**potF-IV (Putrescine-binding periplasmic protein) in Pseudomonas putida**

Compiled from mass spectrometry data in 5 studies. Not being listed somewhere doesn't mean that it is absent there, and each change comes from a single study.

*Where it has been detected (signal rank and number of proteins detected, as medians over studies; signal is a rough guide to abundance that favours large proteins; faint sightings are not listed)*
- cultured cells [no. 1200 of 2100 (3 studies, 1100 to 1700)]

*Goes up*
- acetate vs glucose as sole carbon source [rhamnolipid-producing Pseudomonas putida JAG1 (KT2440 derivative) cells grown in M9 mineral medium]: 9.3x (n=5)

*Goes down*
- L-malate added to D-alanine vs D-alanine alone [engineered Pseudomonas putida KT2440 strain grown in M9 minimal medium]: quantified only in alanine (n=3)
- CRISPRi PP_0368+PP_0812+PP_0815+PP_2136 vs control strain [Pseudomonas putida KT2440 CRISPRi strains engineered for isoprenol production]: quantified only in control (n=3)
- 0.5 uM PQQ vs DMSO, start-phase culture [Pseudomonas putida KT2440 cells]: 2.1x (n=4)
- 50 uM PQQ vs DMSO, start-phase culture [Pseudomonas putida KT2440 cells]: 2.5x (n=4)